# Dihydropteroate synthase (folP), Clostridioides difficile

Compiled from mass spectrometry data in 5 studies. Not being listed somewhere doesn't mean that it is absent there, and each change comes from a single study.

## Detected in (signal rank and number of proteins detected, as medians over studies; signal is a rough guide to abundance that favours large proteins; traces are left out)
spores | no. 370 of 1100 (1 study)
cultured cells | no. 530 of 1600 (3 studies, 440 to 620)
cultured cells (Clostridioides difficile with Agathobacter rectalis) | no. 640 of 1700 (1 study)

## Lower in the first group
co-culture with Bifidobacterium longum (separated by transwell membrane, 10 h) vs monoculture — Clostridioides difficile ATCC 9689 cells grown in RCM medium in a transwell bottom chamber — 1.5× (n=4)
co-culture with Agathobacter rectalis vs mono-culture — Clostridioides difficile 630 grown anaerobically in mGAM medium — 1.6× (n=4)